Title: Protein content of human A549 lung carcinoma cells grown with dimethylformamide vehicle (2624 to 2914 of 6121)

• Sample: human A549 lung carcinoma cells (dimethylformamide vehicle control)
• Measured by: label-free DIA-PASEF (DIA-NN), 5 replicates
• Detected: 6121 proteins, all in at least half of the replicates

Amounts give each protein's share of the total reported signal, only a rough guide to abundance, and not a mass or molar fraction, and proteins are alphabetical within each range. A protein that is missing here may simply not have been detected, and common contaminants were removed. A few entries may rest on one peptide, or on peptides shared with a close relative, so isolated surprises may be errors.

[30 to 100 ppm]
gene	protein_id	protein
AAAS	Q9NRG9	Aladin
AACS	Q86V21	Acetoacetyl-CoA synthetase
AASDHPPT	Q9NRN7	L-aminoadipate-semialdehyde dehydrogenase-phosphopantetheinyl transferase
ABHD10	Q9NUJ1	Palmitoyl-protein thioesterase ABHD10, mitochondrial
ABHD14B	Q96IU4	Putative protein-lysine deacylase ABHD14B
ACAD9	Q9H845	Complex I assembly factor ACAD9, mitochondrial
ACADM	P11310	Medium-chain specific acyl-CoA dehydrogenase, mitochondrial
ACSS1	Q9NUB1	Acetyl-coenzyme A synthetase 2-like, mitochondrial
AGRN	O00468	Agrin
AIDA	Q96BJ3	Axin interactor, dorsalization-associated protein
AKAP17A	Q02040	A-kinase anchor protein 17A
ALDH5A1	P51649	Succinate-semialdehyde dehydrogenase, mitochondrial
ALG1	Q9BT22	Chitobiosyldiphosphodolichol beta-mannosyltransferase
AMPD2	Q01433	AMP deaminase 2
ANAPC4	Q9UJX5	Anaphase-promoting complex subunit 4
ANKHD1	Q8IWZ3	Ankyrin repeat and KH domain-containing protein 1
AP1G2	O75843	AP-1 complex subunit gamma-like 2
AP3M1	Q9Y2T2	AP-3 complex subunit mu-1
APIP	Q96GX9	Methylthioribulose-1-phosphate dehydratase
APOO	Q9BUR5	MICOS complex subunit MIC26
ARAP1	Q96P48	Arf-GAP with Rho-GAP domain, ANK repeat and PH domain-containing protein 1
ARFGEF2	Q9Y6D5	Brefeldin A-inhibited guanine nucleotide-exchange protein 2
ARFIP1	P53367	Arfaptin-1
ARHGAP26	Q9UNA1	Rho GTPase-activating protein 26
ARHGAP5	Q13017	Rho GTPase-activating protein 5
ARHGEF2	A0A5F9ZI21	Rho guanine nucleotide exchange factor 2
ARPC5L	Q9BPX5	Actin-related protein 2/3 complex subunit 5-like protein
ATAD1	Q8NBU5	Outer mitochondrial transmembrane helix translocase
ATG3	Q9NT62	Ubiquitin-like-conjugating enzyme ATG3
ATG9A	Q7Z3C6	Autophagy-related protein 9A
ATP6V1D	Q9Y5K8	V-type proton ATPase subunit D
ATRX	P46100	Transcriptional regulator ATRX
BAIAP2L1	Q9UHR4	BAR/IMD domain-containing adapter protein 2-like 1
BRD3	Q15059	Bromodomain-containing protein 3
BTG1	P62324	Protein BTG1
C19orf12	Q9NSK7	Protein C19orf12
CBX8	Q9HC52	Chromobox protein homolog 8
CCNH	P51946	Cyclin-H
CDC123	O75794	Translation initiation factor eIF2 assembly protein
CDC42BPB	Q9Y5S2	Serine/threonine-protein kinase MRCK beta
CDH1	P12830	Cadherin-1
CDK5	Q00535	Cyclin-dependent kinase 5
CEMIP2	Q9UHN6	Cell surface hyaluronidase CEMIP2
CENPV	Q7Z7K6	Centromere protein V
CHD3	Q12873	Chromodomain-helicase-DNA-binding protein 3
CHMP4B	Q9H444	Charged multivesicular body protein 4b
CLASP1	F8WA11	CLIP-associating protein 1
CLASP2	A0A804HJG7	CLIP-associating protein 1
CLIP2	Q9UDT6	CAP-Gly domain-containing linker protein 2
CLPB	Q9H078	Mitochondrial disaggregase
COMMD5	Q9GZQ3	COMM domain-containing protein 5
COPS4	Q9BT78	COP9 signalosome complex subunit 4
CPSF2	Q9P2I0	Cleavage and polyadenylation specificity factor subunit 2
CRAT	P43155	Carnitine O-acetyltransferase
CRK	P46108	Adapter molecule crk
CSNK1D	P48730	Casein kinase I isoform delta
CTCF	P49711	Transcriptional repressor CTCF
CUL1	Q13616	Cullin-1
CYCS	P99999	Cytochrome c
DFFA	O00273	DNA fragmentation factor subunit alpha
DHCR24	Q15392	Delta(24)-sterol reductase
DHCR7	Q9UBM7	7-dehydrocholesterol reductase
DHRS3	O75911	Short-chain dehydrogenase/reductase 3
DHTKD1	Q96HY7	2-oxoadipate dehydrogenase complex component E1
DHX36	Q9H2U1	ATP-dependent DNA/RNA helicase DHX36
DKC1	O60832	H/ACA ribonucleoprotein complex subunit DKC1
DNAJC12	Q9UKB3	DnaJ homolog subfamily C member 12
DNAJC2	Q99543	DnaJ homolog subfamily C member 2
DNMBP	Q6XZF7	Dynamin-binding protein
DOHH	Q9BU89	Deoxyhypusine hydroxylase
DOLPP1	Q86YN1	Dolichyldiphosphatase 1
DPP9	Q86TI2	Dipeptidyl peptidase 9
DPY19L1	A0A1B0GW05	Dpy-19 like C-mannosyltransferase 1
DR1	Q01658	Protein Dr1
DUSP3	P51452	Dual specificity protein phosphatase 3
DYNC1LI1	Q9Y6G9	Cytoplasmic dynein 1 light intermediate chain 1
DYNLL1	P63167	Dynein light chain 1, cytoplasmic
EARS2	Q5JPH6	Nondiscriminating glutamyl-tRNA synthetase EARS2, mitochondrial
ECI2	O75521	Enoyl-CoA delta isomerase 2
EHD3	Q9NZN3	EH domain-containing protein 3
EIF2B1	Q14232	Translation initiation factor eIF2B subunit alpha
EIF2B3	Q9NR50	Translation initiation factor eIF2B subunit gamma
EIPR1	Q53HC9	EARP and GARP complex-interacting protein 1
ELP1	A0A6Q8PF66	Elongator complex protein 1
ENO3	P13929	Beta-enolase
EPS8	Q12929	Epidermal growth factor receptor kinase substrate 8
ERCC4	Q92889	DNA repair endonuclease XPF
ERGIC2	Q96RQ1	Endoplasmic reticulum-Golgi intermediate compartment protein 2
EXOC3	O60645	Exocyst complex component 3
EXOC4	Q96A65	Exocyst complex component 4
EXOC6	Q8TAG9	Exocyst complex component 6
EXOSC8	Q96B26	Exosome complex component RRP43
FAF1	Q9UNN5	FAS-associated factor 1
FAM114A1	Q8IWE2	Protein NOXP20
FAM162A	Q96A26	Protein FAM162A
FGF2	P09038	Fibroblast growth factor 2
FMNL1	O95466	Formin-like protein 1
FN3K	Q9H479	Fructosamine-3-kinase
GAPVD1	Q14C86	GTPase-activating protein and VPS9 domain-containing protein 1
GATAD2B	Q8WXI9	Transcriptional repressor p66-beta
GEMIN5	Q8TEQ6	Gem-associated protein 5
GET4	Q7L5D6	Golgi to ER traffic protein 4 homolog
GFM2	Q969S9	Ribosome-releasing factor 2, mitochondrial
GINS2	Q9Y248	DNA replication complex GINS protein PSF2
GLE1	Q53GS7	mRNA export factor GLE1
GNA13	Q14344	Guanine nucleotide-binding protein subunit alpha-13
GNL3	Q9BVP2	Guanine nucleotide-binding protein-like 3
GOLGA4	Q13439	Golgin subfamily A member 4
GOLGA7	Q7Z5G4	Golgin subfamily A member 7
GOPC	Q9HD26	Golgi-associated PDZ and coiled-coil motif-containing protein
GOSR1	O95249	Golgi SNAP receptor complex member 1
GSN	P06396	Gelsolin
GSTCD	Q8NEC7	Glutathione S-transferase C-terminal domain-containing protein
GTF2B	Q00403	Transcription initiation factor IIB
GTF3C4	Q9UKN8	General transcription factor 3C polypeptide 4
GULP1	Q9UBP9	PTB domain-containing engulfment adapter protein 1
HACL1	Q9UJ83	2-hydroxyacyl-CoA lyase 1
HARS2	P49590	Histidine--tRNA ligase, mitochondrial
HEATR5A	Q86XA9	HEAT repeat-containing protein 5A
HEXIM1	O94992	Protein HEXIM1
HIGD2A	Q9BW72	HIG1 domain family member 2A, mitochondrial
HIP1	O00291	Huntingtin-interacting protein 1
HMCES	Q96FZ2	Abasic site processing protein HMCES
HPS5	Q9UPZ3	BLOC-2 complex member HPS5
HTATIP2	Q9BUP3	Protein HTATIP2
IDNK	Q5T6J7	Probable gluconokinase
IFT27	Q9BW83	Intraflagellar transport protein 27 homolog
IMP3	Q9NV31	U3 small nucleolar ribonucleoprotein protein IMP3
IRGQ	Q8WZA9	Immunity-related GTPase family Q protein
IRS2	Q9Y4H2	Insulin receptor substrate 2
ITPK1	Q13572	Inositol-tetrakisphosphate 1-kinase
ITPR3	Q14573	Inositol 1,4,5-trisphosphate-gated calcium channel ITPR3
KAT7	O95251	Histone acetyltransferase KAT7
KDM3B	Q7LBC6	Lysine-specific demethylase 3B
KRI1	Q8N9T8	Protein KRI1 homolog
KRR1	Q13601	KRR1 small subunit processome component homolog
LANCL2	Q9NS86	LanC-like protein 2
LARP4B	Q92615	La-related protein 4B
LMO7	Q8WWI1	LIM domain only protein 7
LRRC1	Q9BTT6	Leucine-rich repeat-containing protein 1
LRRFIP1	Q32MZ4	Leucine-rich repeat flightless-interacting protein 1
LZTS2	Q9BRK4	Leucine zipper putative tumor suppressor 2
MALT1	Q9UDY8	Mucosa-associated lymphoid tissue lymphoma translocation protein 1
MEAK7	Q6P9B6	MTOR-associated protein MEAK7
MED23	Q9ULK4	Mediator of RNA polymerase II transcription subunit 23
MED24	A0A0B4J1W0	Mediator of RNA polymerase II transcription subunit 24
MICU2	Q8IYU8	Calcium uptake protein 2, mitochondrial
MIX23	Q4VC31	Protein MIX23
MPG	P29372	DNA-3-methyladenine glycosylase
MRPL20	Q9BYC9	Large ribosomal subunit protein bL20m
MRPL22	Q9NWU5	Large ribosomal subunit protein uL22m
MRPL45	Q9BRJ2	Large ribosomal subunit protein mL45
MRPL50	Q8N5N7	Large ribosomal subunit protein mL50
MRPL54	Q6P161	Large ribosomal subunit protein mL54
MRPS15	P82914	Small ribosomal subunit protein uS15m
MRPS28	Q9Y2Q9	Small ribosomal subunit protein bS1m
MRPS33	Q9Y291	Small ribosomal subunit protein mS33
MT-ND2	P03891	NADH-ubiquinone oxidoreductase chain 2
MTARC1	Q5VT66	Mitochondrial amidoxime-reducing component 1
MTOR	P42345	Serine/threonine-protein kinase mTOR
MYD88	Q99836	Myeloid differentiation primary response protein MyD88
MYO6	A0A1Y0BRN3	Unconventional myosin-VI
NADSYN1	Q6IA69	Glutamine-dependent NAD(+) synthetase
NAT14	Q8WUY8	Probable N-acetyltransferase 14
NCLN	Q969V3	BOS complex subunit NCLN
NCOR1	O75376	Nuclear receptor corepressor 1
NDUFA7	O95182	NADH dehydrogenase [ubiquinone] 1 alpha subcomplex subunit 7
NDUFAF3	Q9BU61	NADH dehydrogenase [ubiquinone] 1 alpha subcomplex assembly factor 3
NDUFS4	O43181	NADH dehydrogenase [ubiquinone] iron-sulfur protein 4, mitochondrial
NEK9	Q8TD19	Serine/threonine-protein kinase Nek9
NEU1	Q99519	Sialidase-1
NHP2	Q9NX24	H/ACA ribonucleoprotein complex subunit 2
NLE1	Q9NVX2	Notchless protein homolog 1
NOP9	Q86U38	Nucleolar protein 9
NR3C1	P04150	Glucocorticoid receptor
NRAS	P01111	GTPase NRas
NRCAM	Q92823	Neuronal cell adhesion molecule
NSA2	O95478	Ribosome biogenesis protein NSA2 homolog
NTMT1	Q9BV86	N-terminal Xaa-Pro-Lys N-methyltransferase 1
NUP35	Q8NFH5	Nucleoporin NUP35
OSBP	P22059	Oxysterol-binding protein 1
OSBPL1A	Q9BXW6	Oxysterol-binding protein-related protein 1
OSCP1	Q8WVF1	Protein OSCP1
PACS1	Q6VY07	Phosphofurin acidic cluster sorting protein 1
PAK4	O96013	Serine/threonine-protein kinase PAK 4
PALM	O75781	Paralemmin-1
PAPOLA	P51003	Poly(A) polymerase alpha
PARL	Q9H300	Presenilin-associated rhomboid-like protein, mitochondrial
PARVA	Q9NVD7	Alpha-parvin
PEF1	Q9UBV8	Peflin
PGM2L1	Q6PCE3	Glucose 1,6-bisphosphate synthase
PHC2	Q8IXK0	Polyhomeotic-like protein 2
PHF6	Q8IWS0	PHD finger protein 6
PIGQ	E7ERP4	Phosphatidylinositol glycan anchor biosynthesis class Q
PKP3	Q9Y446	Plakophilin-3
PLBD2	Q8NHP8	Putative phospholipase B-like 2
PLOD3	O60568	Multifunctional procollagen lysine hydroxylase and glycosyltransferase LH3
PLPP2	O43688	Phospholipid phosphatase 2
PNKP	Q96T60	Bifunctional polynucleotide phosphatase/kinase
POLDIP2	Q9Y2S7	Polymerase delta-interacting protein 2
POLR2E	P19388	DNA-directed RNA polymerases I, II, and III subunit RPABC1
POLR2H	P52434	DNA-directed RNA polymerases I, II, and III subunit RPABC3
POLR2L	P62875	DNA-directed RNA polymerases I, II, and III subunit RPABC5
POP7	O75817	Ribonuclease P protein subunit p20
PPP1R8	Q12972	Nuclear inhibitor of protein phosphatase 1
PPP2R1B	P30154	Serine/threonine-protein phosphatase 2A 65 kDa regulatory subunit A beta isoform
PPP2R5D	Q14738	Serine/threonine-protein phosphatase 2A 56 kDa regulatory subunit delta isoform
PPWD1	Q96BP3	Peptidylprolyl isomerase domain and WD repeat-containing protein 1
PRKAB1	Q9Y478	5'-AMP-activated protein kinase subunit beta-1
PRKACB	P22694	cAMP-dependent protein kinase catalytic subunit beta
PRPF38A	Q8NAV1	Pre-mRNA-splicing factor 38A
PRPS2	P11908	Ribose-phosphate pyrophosphokinase 2
PTDSS1	P48651	Phosphatidylserine synthase 1
PTP4A1	Q93096	Protein tyrosine phosphatase type IVA 1
PVR	P15151	Poliovirus receptor
QNG1	Q5T6V5	Queuosine 5'-phosphate N-glycosylase/hydrolase
RAB43	Q86YS6	Ras-related protein Rab-43
RABGAP1	Q9Y3P9	Rab GTPase-activating protein 1
RABGGTA	Q92696	Geranylgeranyl transferase type-2 subunit alpha
RABIF	P47224	Guanine nucleotide exchange factor MSS4
RAD21	O60216	Double-strand-break repair protein rad21 homolog
RAI14	Q9P0K7	Ankycorbin
RASSF7	Q02833	Ras association domain-containing protein 7
RBM27	Q9P2N5	RNA-binding protein 27
RBPMS	Q93062	RNA-binding protein with multiple splicing
RDH13	Q8NBN7	Retinol dehydrogenase 13
RDH14	Q9HBH5	Retinol dehydrogenase 14
RELCH	A0A2R8Y566	RAB11-binding protein RELCH
RFC3	P40938	Replication factor C subunit 3
RIF1	Q5UIP0	Telomere-associated protein RIF1
RIMOC1	A6NDU8	RAB7A-interacting MON1-CCZ1 complex subunit 1
RPTOR	Q8N122	Regulatory-associated protein of mTOR
RRP1B	Q14684	Ribosomal RNA processing protein 1 homolog B
RRP7A	Q9Y3A4	Ribosomal RNA-processing protein 7 homolog A
S100A3	P33764	Protein S100-A3
SAP30BP	Q9UHR5	SAP30-binding protein
SDCBP	O00560	Syntenin-1
SEC14L2	O76054	SEC14-like protein 2
SEC24B	O95487	Protein transport protein Sec24B
SEC24D	O94855	Protein transport protein Sec24D
SENP8	Q96LD8	Sentrin-specific protease 8
SEPTIN10	Q9P0V9	Septin-10
SGTB	Q96EQ0	Small glutamine-rich tetratricopeptide repeat-containing protein beta
SH3GLB2	Q9NR46	Endophilin-B2
SLC39A10	Q9ULF5	Zinc transporter ZIP10
SLC5A6	Q9Y289	Sodium-dependent multivitamin transporter
SMAD3	P84022	Mothers against decapentaplegic homolog 3
SMARCA1	P28370	SWI/SNF-related matrix-associated actin-dependent regulator of chromatin subfamily A member 1
SMPD4	A0A7P0T9J6	Sphingomyelin phosphodiesterase 4
SNRPB2	P08579	U2 small nuclear ribonucleoprotein B''
SNX6	Q9UNH7	Sorting nexin-6
SOAT1	P35610	Sterol O-acyltransferase 1
SPG21	Q9NZD8	Maspardin
SRP19	P09132	Signal recognition particle 19 kDa protein
STAG2	Q8N3U4	Cohesin subunit SA-2
STAT5B	P51692	Signal transducer and activator of transcription 5B
STRA6	Q9BX79	Receptor for retinol uptake STRA6
STXBP2	Q15833	Syntaxin-binding protein 2
SYAP1	Q96A49	Synapse-associated protein 1
TAF4	O00268	Transcription initiation factor TFIID subunit 4
TAOK3	Q9H2K8	Serine/threonine-protein kinase TAO3
TDRKH	Q9Y2W6	Tudor and KH domain-containing protein
TIMM44	O43615	Mitochondrial import inner membrane translocase subunit TIM44
TIMM9	Q9Y5J7	Mitochondrial import inner membrane translocase subunit Tim9
TMED2	Q15363	Transmembrane emp24 domain-containing protein 2
TMEM123	Q8N131	Porimin
TMEM65	Q6PI78	Transmembrane protein 65
TMEM97	Q5BJF2	Sigma intracellular receptor 2
TMX3	Q96JJ7	Protein disulfide-isomerase TMX3
TOR1A	O14656	Torsin-1A
TP53RK	Q96S44	EKC/KEOPS complex subunit TP53RK
TPRKB	Q9Y3C4	EKC/KEOPS complex subunit TPRKB
TRMT1L	Q7Z2T5	tRNA (guanine(27)-N(2))-dimethyltransferase
UBAC2	Q8NBM4	Ubiquitin-associated domain-containing protein 2
UCHL5	Q5LJA5	Ubiquitin carboxyl-terminal hydrolase
USP8	P40818	Ubiquitin carboxyl-terminal hydrolase 8
UTP15	Q8TED0	U3 small nucleolar RNA-associated protein 15 homolog
UTP18	Q9Y5J1	U3 small nucleolar RNA-associated protein 18 homolog
UTP25	Q68CQ4	U3 small nucleolar RNA-associated protein 25 homolog
UTRN	P46939	Utrophin
VAMP3	Q15836	Vesicle-associated membrane protein 3
WASL	O00401	Actin nucleation-promoting factor WASL
WDR3	Q9UNX4	WD repeat-containing protein 3
WDR5	P61964	WD repeat-containing protein 5
WDR81	Q562E7	WD repeat-containing protein 81
XPC	Q01831	DNA repair protein complementing XP-C cells
YTHDF3	Q7Z739	YTH domain-containing family protein 3
ZC3H7A	Q8IWR0	Zinc finger CCCH domain-containing protein 7A
ZCCHC8	Q6NZY4	Zinc finger CCHC domain-containing protein 8
ZFPL1	O95159	Zinc finger protein-like 1
ZNF638	Q14966	Zinc finger protein 638